# Danio rerio Nucleosome assembly protein 1-like 1 isoform X1 (nap1l1)

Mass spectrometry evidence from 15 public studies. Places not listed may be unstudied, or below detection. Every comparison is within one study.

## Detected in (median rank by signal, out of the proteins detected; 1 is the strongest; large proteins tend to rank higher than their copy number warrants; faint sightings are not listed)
* PAC2 cells	rank 360 of 6400 (1 study)
* endothelial cells	rank 220 of 2000 (1 study)
* testis	rank 200 of 1100 (1 study)
* larval trunk	rank 590 of 5700 (1 study)
* embryo	rank 570 of 3800 (3 studies, 470 to 750)
* sperm	rank 660 of 4700 (1 study)
* eye	rank 410 of 1700 (2 studies, 300 to 520)
* liver	rank 730 of 5200 (1 study)
* gastrointestinal tract	rank 660 of 1700 (1 study)
* atrium	rank 1400 of 5300 (1 study)
* ventricle	rank 1400 of 5000 (1 study)
* larva	rank 890 of 1300 (1 study)

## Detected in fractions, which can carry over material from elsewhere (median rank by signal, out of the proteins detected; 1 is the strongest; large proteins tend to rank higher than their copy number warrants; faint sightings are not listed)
* lens, cortex	rank 120 of 1600 (1 study)
* lens, nucleus	rank 160 of 1500 (1 study)

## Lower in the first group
* zebrafish PAC2 embryonic cell line cultured cells; day 14 (stationary phase) vs day 8 (exponential phase): 1.6-fold (n=4)
* zebrafish PAC2 embryonic cell line cultured cells; day 28 (late stationary phase) vs day 4 (early exponential phase): 2.6-fold (n=3)
* zebrafish PAC2 embryonic cell line cultured cells; day 18 (early stationary phase) vs day 7 (mid-exponential phase): 2.1-fold (n=3)